Title: Neurospora crassa NCU01939, Nonsense-mediated mRNA decay protein [Q7SDN4]

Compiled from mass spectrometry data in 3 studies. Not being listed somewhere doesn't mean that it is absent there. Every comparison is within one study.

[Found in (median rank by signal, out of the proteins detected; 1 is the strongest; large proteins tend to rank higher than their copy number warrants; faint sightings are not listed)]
  mycelium; no. 330 of 3600 (1 study)
  cultured cells; no. 370 of 3200 (2 studies, 290 to 450)
  conidia; no. 700 of 3600 (1 study)